# PA3070 (MoxR family ATPase), Pseudomonas aeruginosa

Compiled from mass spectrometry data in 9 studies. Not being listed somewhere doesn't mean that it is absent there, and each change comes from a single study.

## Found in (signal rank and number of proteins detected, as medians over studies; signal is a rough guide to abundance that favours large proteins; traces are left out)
- cultured cells (Pseudomonas aeruginosa with Pseudomonas phage phiKZ) [no. 1300 of 3300 (1 study)]
- cultured cells [no. 1400 of 3300 (7 studies, 1000 to 2300)]

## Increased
- hydrogen peroxide (2 h) vs untreated 2 h control [Pseudomonas aeruginosa clinical isolate LESB58 grown in cation-adjusted Mueller-Hinton broth]: 1.6x (n=4)

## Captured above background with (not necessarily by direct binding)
- heme probe IW39 vs DMSO, cells grown in minimal medium [probe-labelled, biotin-enriched proteins from Pseudomonas aeruginosa PAO1 cells]: 2.8x (n=4)